**BP2416 LysR-family transcriptional regulator in Bordetella pertussis**

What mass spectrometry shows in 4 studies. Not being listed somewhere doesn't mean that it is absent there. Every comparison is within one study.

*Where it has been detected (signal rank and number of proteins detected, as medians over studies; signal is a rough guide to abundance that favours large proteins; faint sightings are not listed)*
- cultured cells — #690 of 1500 (3 studies, 440 to 850)

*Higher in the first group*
- Bordetella pertussis Tohama I cultured in Steiner-Scholte medium; hfq deletion vs wild type, both in iron-replete medium: quantified only in hfq mutant iron-replete (n=4)
- Bordetella pertussis Tohama I cultured in Steiner-Scholte medium; hfq deletion vs wild type, both in iron-depleted medium: quantified only in hfq mutant iron-depleted (n=4)
- Bordetella pertussis Tohama I cells grown in Stainer-Scholte medium; 50 mM MgSO4 modulating conditions vs non-modulating conditions, in wild type: 1.7x (n=5)